**Pseudomonas putida pepA – Probable cytosol aminopeptidase**

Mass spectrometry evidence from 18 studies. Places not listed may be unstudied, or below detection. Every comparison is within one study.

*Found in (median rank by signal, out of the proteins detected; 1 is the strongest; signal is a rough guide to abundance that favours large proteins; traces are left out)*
  cultured cells — rank 150 of 2000 (17 studies, middle half 110 to 190)

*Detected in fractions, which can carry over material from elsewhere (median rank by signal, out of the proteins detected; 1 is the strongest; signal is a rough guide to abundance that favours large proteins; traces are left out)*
  cultured cells, membranes — rank 38 of 2400 (1 study)

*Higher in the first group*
  acetate vs glucose as carbon source [Pseudomonas putida KT2440 wild-type strain cultures]: 1.8× (n=3)